Immortalized HCMEC/D3 versus primary human brain microvascular endothelial cells: proteome differences (rows 1–266 of 2131)

Two common in vitro sources of human brain endothelium were compared: the HCMEC/D3 line, immortalized with telomerase and SV40 large T antigen, and commercial primary brain microvascular endothelial cells from several purchased batches. Both were grown in the same EGM-2 endothelial medium and harvested at confluence for whole-cell proteomics.

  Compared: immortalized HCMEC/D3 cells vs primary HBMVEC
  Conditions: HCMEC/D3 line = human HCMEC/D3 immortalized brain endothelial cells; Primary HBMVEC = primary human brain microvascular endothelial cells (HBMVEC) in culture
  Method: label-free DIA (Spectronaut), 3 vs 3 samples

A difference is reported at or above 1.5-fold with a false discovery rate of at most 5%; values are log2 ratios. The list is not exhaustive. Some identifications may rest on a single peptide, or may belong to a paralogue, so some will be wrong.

Of 7758 proteins tested, 939 were higher and 1192 lower in “HCMEC/D3 line” than in “Primary HBMVEC”.

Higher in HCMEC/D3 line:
Ankyrin repeat domain-containing protein 33B (ANKRD33B): +7.0, q=1e-05; Guanine nucleotide-binding protein G(I)/G(S)/G(O) subunit gamma-2 (GNG2): +5.9, q=4e-06; Cyclin-dependent kinase inhibitor 2A (CDKN2A): +5.7, q=1e-05; Cytidine deaminase (CDA): +5.6, q=2e-05; CCAAT/enhancer-binding protein beta (CEBPB): +5.2, q=6e-06; Cellular tumor antigen p53 (TP53): +5.0, q=9e-06; Delta and Notch-like epidermal growth factor-related receptor (DNER): +4.9, q=0.0001; Choline/ethanolamine transporter FLVCR2 (FLVCR2): +4.7, q=3e-05; Protein FAM241B (FAM241B): +4.1, q=6e-05; Chondroitin sulfate proteoglycan 4 (CSPG4): +4.0, q=3e-05; Alpha-crystallin B chain (CRYAB): +4.0, q=0.002; Galectin-3-binding protein (LGALS3BP): +4.0, q=7e-05; Protein PIMREG (PIMREG): +3.9, q=2e-05; Volume-regulated anion channel subunit LRRC8E (LRRC8E): +3.9, q=0.0002; AP-1 complex subunit sigma-3 (AP1S3): +3.8, q=0.003; Protein sprouty homolog 2 (SPRY2): +3.8, q=0.0004; Carbonic anhydrase 2 (CA2): +3.8, q=4e-05; 2'-5'-oligoadenylate synthase-like protein (OASL): +3.7, q=7e-05; Sulfotransferase 1E1 (SULT1E1): +3.7, q=2e-05; Allograft inflammatory factor 1-like (AIF1L): +3.7, q=0.0003; PAS domain-containing serine/threonine-protein kinase (PASK): +3.7, q=0.001; Occludin (OCLN): +3.7, q=0.0002; Ubiquitin-associated and SH3 domain-containing protein A (UBASH3A): +3.6, q=8e-05.
Phospholipid phosphatase 2 (PLPP2): +3.6, q=0.0001; Aldehyde dehydrogenase family 3 member B1 (ALDH3B1): +3.6, q=7e-05; Epidermal growth factor receptor kinase substrate 8 (EPS8): +3.6, q=5e-06; cGMP-specific 3',5'-cyclic phosphodiesterase (PDE5A): +3.5, q=0.0002; Cytoglobin (CYGB): +3.5, q=2e-05; POC1 centriolar protein homolog A (POC1A): +3.5, q=0.01; Interferon-induced protein with tetratricopeptide repeats 2 (IFIT2): +3.5, q=9e-05; Archaemetzincin-2 (AMZ2): +3.5, q=0.0007; Centromere protein Q (CENPQ): +3.5, q=0.0009; Centromere protein P (CENPP): +3.5, q=7e-05; Gremlin-1 (GREM1): +3.5, q=0.0005; Lysosome-associated membrane glycoprotein 3 (LAMP3): +3.4, q=0.009; Homeodomain-only protein (HOPX): +3.4, q=0.0001; Epidermal growth factor receptor kinase substrate 8-like protein 2 (EPS8L2): +3.4, q=1e-05; Thymidine phosphorylase (TYMP): +3.4, q=0.0001; Phosphoprotein associated with glycosphingolipid-enriched microdomains 1 (PAG1): +3.4, q=0.0002; 14-3-3 protein sigma (SFN): +3.4, q=0.001; SH3 domain-binding protein 1 (SH3BP1): +3.4, q=4e-05; Period circadian protein homolog 1 (PER1): +3.4, q=0.0002; Chloride intracellular channel protein 3 (CLIC3): +3.3, q=0.001; Protein phosphatase 1H (PPM1H): +3.3, q=0.0001; Aldehyde oxidase (AOX1): +3.3, q=0.0002; Plakophilin-2 (PKP2): +3.3, q=1e-05.
Signal transducer and activator of transcription 5A (STAT5A): +3.3, q=0.03; Centromere protein U (CENPU): +3.3, q=5e-05; Testis-specific Y-encoded-like protein 2 (TSPYL2): +3.2, q=4e-05; BAR/IMD domain-containing adapter protein 2-like 1 (BAIAP2L1): +3.2, q=0.0002; Denticleless protein homolog (DTL): +3.2, q=4e-05; Normal mucosa of esophagus-specific gene 1 protein (NMES1): +3.2, q=0.001; Cell division cycle-associated protein 3 (CDCA3): +3.2, q=1e-05; Melanophilin (MLPH): +3.2, q=9e-05; Myosin light chain kinase, smooth muscle (MYLK): +3.2, q=9e-06; Protein APCDD1-like (APCDD1L): +3.2, q=0.0005; Forkhead box protein O3 (FOXO3): +3.2, q=0.001; Meiotic nuclear division protein 1 homolog (MND1): +3.1, q=0.0008; RAS protein activator like-3 (RASAL3): +3.1, q=0.0001; Interferon-induced protein with tetratricopeptide repeats 3 (IFIT3): +3.1, q=0.0003; TOM1-like protein 1 (TOM1L1): +3.1, q=0.0003; Rho GTPase-activating protein 25 (ARHGAP25): +3.1, q=0.0001; Cyclin-dependent kinase 16 (CDK16): +3.1, q=0.0002; Amine oxidase [flavin-containing] B (MAOB): +3.1, q=9e-05; Required for drug-induced death protein 1 (C1orf115): +3.1, q=0.0008; Nuclear transcription factor Y subunit beta (NFYB): +3.0, q=0.002; Antiviral innate immune response effector IFIT1 (IFIT1): +3.0, q=0.0006; Gap junction gamma-1 protein (GJC1): +3.0, q=0.0008; WD repeat, SAM and U-box domain-containing protein 1 (WDSUB1): +3.0, q=0.0003.
DnaJ homolog subfamily C member 15 (DNAJC15): +3.0, q=0.002; ATP-dependent translocase ABCB1 (ABCB1): +3.0, q=0.0001; Laminin subunit beta-3 (LAMB3): +3.0, q=0.0002; Sortilin (SORT1): +2.9, q=0.0001; Centlein (CNTLN): +2.9, q=0.003; Plastin-1 (PLS1): +2.9, q=4e-05; 2'-5'-oligoadenylate synthase 2 (OAS2): +2.9, q=0.0008; Shugoshin 2 (SGO2): +2.9, q=0.0002; Ninein (NIN): +2.8, q=0.04; Adhesion G protein-coupled receptor E5 (ADGRE5): +2.8, q=2e-05; Protein PIGBOS1 (PIGBOS1): +2.8, q=0.005; Maternal embryonic leucine zipper kinase (MELK): +2.8, q=0.003; Ferredoxin-2, mitochondrial (FDX2): +2.8, q=0.004; Cytohesin-3 (CYTH3): +2.8, q=0.0003; Lymphocyte antigen 6K (LY6K): +2.8, q=0.004; Bone marrow stromal antigen 2 (BST2): +2.8, q=0.0003; Kinesin-like protein KIF18B (KIF18B): +2.8, q=0.003; Lymphocyte antigen 6E (LY6E): +2.7, q=0.02; Lysophosphatidic acid receptor 1 (LPAR1): +2.7, q=0.001; Major facilitator superfamily domain-containing protein 6 (MFSD6): +2.7, q=0.001; D-beta-hydroxybutyrate dehydrogenase, mitochondrial (BDH1): +2.7, q=0.02; Methylated-DNA--protein-cysteine methyltransferase (MGMT): +2.7, q=0.0004; Amine oxidase [flavin-containing] A (MAOA): +2.7, q=0.0003.
RAD51-associated protein 1 (RAD51AP1): +2.7, q=0.002; Liprin-alpha-2 (PPFIA2): +2.7, q=0.005; Putative postmeiotic segregation increased 2-like protein 11 (PMS2P11): +2.7, q=0.003; Interferon-induced protein with tetratricopeptide repeats 5 (IFIT5): +2.7, q=5e-05; SPARC-related modular calcium-binding protein 1 (SMOC1): +2.7, q=0.006; Thioredoxin-interacting protein (TXNIP): +2.7, q=0.0002; Epidermal growth factor receptor (EGFR): +2.6, q=1e-05; G kinase-anchoring protein 1 (GKAP1): +2.6, q=0.002; Band 4.1-like protein 1 (EPB41L1): +2.6, q=0.0003; Interferon-induced GTP-binding protein Mx1 (MX1): +2.6, q=0.01; CXADR-like membrane protein (CLMP): +2.6, q=0.003; Spindle and kinetochore-associated protein 2 (SKA2): +2.6, q=0.004; Melanotransferrin (MELTF): +2.6, q=0.003; Geminin (GMNN): +2.6, q=0.0002; Interferon-induced protein 44 (IFI44): +2.5, q=0.0006; Securin (PTTG1/PTTG2): +2.5, q=0.01; Large neutral amino acids transporter small subunit 1 (SLC7A5): +2.5, q=1e-05; Aldo-keto reductase family 1 member B1 (AKR1B1): +2.5, q=2e-06; AP-3 complex subunit sigma-2 (AP3S2): +2.5, q=0.03; Sphingosine-1-phosphate phosphatase 1 (SGPP1): +2.5, q=0.0009; LIM domain-containing protein ajuba (AJUBA): +2.5, q=4e-05; Protein Mis18-alpha (MIS18A): +2.5, q=0.005; Sulfotransferase 1A1 (SULT1A1): +2.5, q=9e-06.
Golgin-45 (BLZF1): +2.5, q=0.0008; AN1-type zinc finger protein 3 (ZFAND3): +2.4, q=0.005; Docking protein 1 (DOK1): +2.4, q=0.0007; Calpain-15 (CAPN15): +2.4, q=9e-05; Syndecan-4 (SDC4): +2.4, q=0.0001; Fatty acid-binding protein, heart (FABP3): +2.4, q=0.002; Zinc transporter ZIP6 (SLC39A6): +2.4, q=0.0005; Zinc finger protein 462 (ZNF462): +2.4, q=0.004; NAD(+) hydrolase SARM1 (SARM1): +2.4, q=0.0006; BAR/IMD domain-containing adapter protein 2 (BAIAP2): +2.4, q=0.0001; 28S rRNA (cytosine-C(5))-methyltransferase (NSUN5): +2.4, q=5e-05; Hyaluronan mediated motility receptor (HMMR): +2.4, q=0.0001; Semaphorin-7A (SEMA7A): +2.4, q=0.0005; ERBB receptor feedback inhibitor 1 (ERRFI1): +2.4, q=0.002; Cyclin-dependent kinase 4 inhibitor C (CDKN2C): +2.3, q=5e-05; Histone H1.2 (H1-2): +2.3, q=0.007; Biogenesis of lysosome-related organelles complex 1 subunit 2 (BLOC1S2): +2.3, q=0.01; Aurora kinase A (AURKA): +2.3, q=0.0002.

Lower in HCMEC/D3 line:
Ubiquitin carboxyl-terminal hydrolase isozyme L1 (UCHL1): -6.8, q=1e-06; Tumor necrosis factor receptor superfamily member 10C (TNFRSF10C): -6.5, q=3e-05; Aldehyde dehydrogenase 1A1 (ALDH1A1): -6.1, q=9e-06; Transmembrane 4 L6 family member 18 (TM4SF18): -5.8, q=5e-05; Reticulocalbin-3 (RCN3): -5.4, q=3e-05; Nestin (NES): -5.2, q=4e-07; Myc target protein 1 (MYCT1): -5.2, q=1e-05; Arrestin-C (ARR3): -5.2, q=3e-05; Claudin-5 (CLDN5): -5.1, q=4e-05.
GTPase IMAP family member 6 (GIMAP6): -4.9, q=1e-05; Retinal dehydrogenase 2 (ALDH1A2): -4.8, q=1e-05; Interstitial collagenase (MMP1): -4.6, q=2e-05; Fermitin family homolog 3 (FERMT3): -4.6, q=2e-05; Beta-secretase 2 (BACE2): -4.5, q=0.0001; RNA-binding protein Nova-1 (NOVA1): -4.5, q=9e-05; Diphosphoinositol polyphosphate phosphohydrolase 3-alpha (NUDT10/NUDT11): -4.4, q=1e-05; Ras-interacting protein 1 (RASIP1): -4.3, q=2e-06; von Willebrand factor (VWF): -4.3, q=3e-05.
KH domain-containing, RNA-binding, signal transduction-associated protein 3 (KHDRBS3): -4.3, q=5e-05; Beta-arrestin-1 (ARRB1): -4.3, q=2e-05; Lysosomal-associated transmembrane protein 5 (LAPTM5): -4.3, q=0.0005; Membrane protein FAM174B (FAM174B): -4.2, q=0.0001; Neuropilin-2 (NRP2): -4.2, q=5e-05; Prostaglandin F2 receptor negative regulator (PTGFRN): -4.1, q=1e-05; Nitric oxide synthase 3 (NOS3): -4.1, q=3e-05; Protein Shroom4 (SHROOM4): -4.1, q=2e-05; Frizzled-4 (FZD4): -4.1, q=3e-05.
Transforming growth factor beta activator LRRC32 (LRRC32): -4.1, q=8e-05; Cytochrome c oxidase subunit 7A1, mitochondrial (COX7A1): -4.0, q=0.0005; Peroxiredoxin-like 2A (PRXL2A): -3.9, q=0.0001; Intercellular adhesion molecule 2 (ICAM2): -3.9, q=4e-07; SH2 domain-containing protein 3C (SH2D3C): -3.9, q=4e-05; Cytoplasmic tyrosine-protein kinase BMX (BMX): -3.9, q=1e-05; Integrin beta-3 (ITGB3): -3.9, q=3e-05; Alpha-synuclein (SNCA): -3.9, q=2e-05; Tumor necrosis factor ligand superfamily member 4 (TNFSF4): -3.8, q=4e-05.
Ras-related protein Rab-38 (RAB38): -3.8, q=8e-05; Tumor protein D52 (TPD52): -3.7, q=0.0001; Angiopoietin-1 receptor (TEK): -3.7, q=9e-05; CKLF-like MARVEL transmembrane domain-containing protein 3 (CMTM3): -3.7, q=0.008; Receptor-type tyrosine-protein phosphatase beta (PTPRB): -3.7, q=2e-05; Unconventional myosin-Id (MYO1D): -3.7, q=9e-06; Endothelial cell-selective adhesion molecule (ESAM): -3.7, q=2e-06; Plasminogen activator inhibitor 2 (SERPINB2): -3.7, q=0.0001; Basement membrane-specific heparan sulfate proteoglycan core protein (HSPG2): -3.7, q=9e-06.
Interleukin-3 receptor subunit alpha (IL3RA): -3.6, q=0.0006; Cdc42 effector protein 5 (CDC42EP5): -3.6, q=0.0002; GTPase IMAP family member 4 (GIMAP4): -3.6, q=7e-05; Dysferlin (DYSF): -3.6, q=0.0001; Galectin-9 (LGALS9): -3.5, q=0.0007; ATP-dependent RNA helicase DDX3Y (DDX3Y): -3.5, q=0.0003; Multimerin-1 (MMRN1): -3.5, q=1e-05; GTPase IMAP family member 1 (GIMAP1): -3.5, q=4e-06; SH3 domain-binding glutamic acid-rich-like protein 2 (SH3BGRL2): -3.5, q=0.001.
SH3 and multiple ankyrin repeat domains protein 3 (SHANK3): -3.5, q=9e-06; Retinaldehyde dehydrogenase 3 (ALDH1A3): -3.5, q=2e-05; Caspase-9 (CASP9): -3.5, q=0.0007; Multimerin-2 (MMRN2): -3.5, q=0.0001; Probable phospholipid-transporting ATPase IIA (ATP9A): -3.5, q=2e-05; Protocadherin-1 (PCDH1): -3.5, q=0.0001; Angiotensin-converting enzyme (ACE): -3.5, q=0.0002; Endothelial protein C receptor (PROCR): -3.5, q=1e-05; Inactive rhomboid protein 1 (RHBDF1): -3.5, q=0.0006.
Sphingosine 1-phosphate receptor 1 (S1PR1): -3.4, q=3e-05; Neuroligin-4, X-linked (NLGN4X/NLGN1/NLGN4Y/…): -3.4, q=5e-05; Thrombospondin-1 (THBS1): -3.4, q=2e-05; Calcitonin gene-related peptide type 1 receptor (CALCRL): -3.4, q=4e-05; Inactive phospholipase C-like protein 2 (PLCL2): -3.3, q=0.003; SH2 domain-containing adapter protein E (SHE): -3.3, q=4e-05; Prolyl 3-hydroxylase 3 (P3H3): -3.3, q=9e-06; Sushi repeat-containing protein SRPX (SRPX): -3.3, q=0.0006; Ectonucleoside triphosphate diphosphohydrolase 1 (ENTPD1): -3.3, q=0.0001.
Tumor protein p53-inducible protein 11 (TP53I11): -3.3, q=7e-05; Roundabout homolog 4 (ROBO4): -3.3, q=7e-05; Glycerol-3-phosphate acyltransferase 3 (GPAT3): -3.2, q=0.0003; Guanine nucleotide-binding protein G(I)/G(S)/G(O) subunit gamma-11 (GNG11): -3.2, q=0.0001; Uridine diphosphate glucose pyrophosphatase NUDT14 (NUDT14): -3.2, q=0.0002; Galectin-9B (LGALS9B/LGALS9C): -3.2, q=0.001; Protein NDRG4 (NDRG4): -3.2, q=9e-05; 1-phosphatidylinositol 4,5-bisphosphate phosphodiesterase beta-1 (PLCB1): -3.2, q=0.0001; Carboxymethylenebutenolidase homolog (CMBL): -3.2, q=5e-05.
Actin-binding LIM protein 1 (ABLIM1): -3.1, q=2e-05; KN motif and ankyrin repeat domain-containing protein 3 (KANK3): -3.1, q=7e-05; Prostaglandin G/H synthase 1 (PTGS1): -3.1, q=1e-05; Endoplasmic reticulum protein SC65 (P3H4): -3.1, q=9e-06; Arylsulfatase A (ARSA): -3.1, q=0.05; Vascular endothelial growth factor receptor 2 (KDR): -3.1, q=0.0001; cGMP-inhibited 3',5'-cyclic phosphodiesterase 3A (PDE3A): -3.1, q=0.001; Dual specificity mitogen-activated protein kinase kinase 6 (MAP2K6): -3.1, q=0.0002; Transmembrane anterior posterior transformation protein 1 homolog (TAPT1): -3.1, q=0.0003.
Tyrosine-protein kinase receptor Tie-1 (TIE1): -3.1, q=1e-05; Lysophosphatidylcholine acyltransferase 2 (LPCAT2): -3.1, q=2e-05; Zinc finger matrin-type protein 3 (ZMAT3): -3.1, q=8e-05; Zinc finger protein 728 (ZNF728): -3.0, q=0.02; Single Ig IL-1-related receptor (SIGIRR): -3.0, q=0.03; Plexin-D1 (PLXND1): -3.0, q=9e-06; Transmembrane protein 51 (TMEM51): -3.0, q=0.0006; Engulfment and cell motility protein 1 (ELMO1): -3.0, q=3e-05; Platelet endothelial cell adhesion molecule (PECAM1): -3.0, q=9e-06.
WAS/WASL-interacting protein family member 1 (WIPF1): -3.0, q=0.0006; Acetyl-coenzyme A synthetase 2-like, mitochondrial (ACSS1): -3.0, q=0.0001; RNA-binding protein Nova-2 (NOVA2): -3.0, q=0.0003; Secreted Ly-6/uPAR domain-containing protein 2 (SLURP2): -3.0, q=0.04; Olfactory receptor 4K13 (OR4K13): -3.0, q=0.02; Neuronal cell adhesion molecule (NRCAM): -2.9, q=7e-05; Cytoplasmic FMR1-interacting protein 2 (CYFIP2): -2.9, q=0.0001; Gamma-glutamylaminecyclotransferase (GGACT): -2.9, q=0.003; Hyaluronidase-2 (HYAL2): -2.9, q=0.0004.
Protein FAM43A (FAM43A): -2.9, q=0.0001; Nuclear factor of activated T-cells, cytoplasmic 1 (NFATC1): -2.9, q=0.006; Discoidin domain-containing receptor 2 (DDR2): -2.9, q=0.0001; Tissue-type plasminogen activator (PLAT): -2.9, q=2e-05; Arylamine N-acetyltransferase 1 (NAT1): -2.9, q=0.009; Colorectal mutant cancer protein (MCC): -2.9, q=0.0002; Alpha-N-acetylglucosaminidase (NAGLU): -2.9, q=5e-05; Clusterin (CLU): -2.9, q=4e-05; Sialate O-acetylesterase (SIAE): -2.8, q=3e-05.
FYVE, RhoGEF and PH domain-containing protein 5 (FGD5): -2.8, q=1e-05; Protein ARMCX6 (ARMCX6): -2.8, q=0.0003; PDZ and LIM domain protein 3 (PDLIM3): -2.8, q=5e-05; Reticulon-2 (RTN2): -2.8, q=0.0009; Testis-specific Y-encoded-like protein 5 (TSPYL5): -2.8, q=0.0007; Voltage-dependent calcium channel subunit alpha-2/delta-1 (CACNA2D1): -2.8, q=1e-05; GRB2-related adapter protein (GRAP): -2.8, q=0.002; Palmdelphin (PALMD): -2.7, q=0.0001; Ankyrin repeat and SOCS box protein 9 (ASB9): -2.7, q=4e-05.
Transmembrane protein 47 (TMEM47): -2.7, q=0.01; Histone-lysine N-methyltransferase SETMAR (SETMAR): -2.7, q=0.02; Heat shock 70 kDa protein 12B (HSPA12B): -2.7, q=0.0002; DNA damage-binding protein 2 (DDB2): -2.7, q=7e-05; Heat shock protein beta-6 (HSPB6): -2.7, q=0.0002; Adenylate kinase isoenzyme 5 (AK5): -2.7, q=0.002; PDZ domain-containing protein GIPC2 (GIPC2): -2.7, q=0.004.

p53 (TP53) and p16/CDKN2A are much higher in the line, consistent with SV40 large T antigen, which binds and stabilizes p53 and inactivates Rb. Several endothelial identity and junction proteins, including claudin-5, von Willebrand factor, endothelial nitric oxide synthase and RASIP1, are lower in HCMEC/D3, in keeping with its known weaker barrier phenotype. The Y-linked RPS4Y1 is lower in the line, which reflects differing donor sex rather than immortalization.